**XP_020923425.1 (mitochondrial 2-oxoglutarate/malate carrier protein isoform X1) in Sus scrofa**

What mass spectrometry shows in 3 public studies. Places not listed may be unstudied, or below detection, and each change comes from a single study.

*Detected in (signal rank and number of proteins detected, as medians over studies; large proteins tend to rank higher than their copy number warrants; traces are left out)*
skeletal muscle (thigh): rank 220 of 1700 (1 study)
skeletal muscle (upper arm): rank 250 of 1600 (1 study)
heart: rank 240 of 1300 (2 studies, 220 to 260)
skeletal muscle: rank 350 of 1800 (2 studies, 210 to 500)
triceps brachii muscle: rank 320 of 950 (1 study)
biceps femoris muscle: rank 330 of 910 (1 study)
muscle satellite cells: rank 1200 of 2700 (1 study)

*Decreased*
DMD exon 52 deletion vs wild type, younger than 1 week — skeletal muscle of domestic pigs — 3.4x (n=4)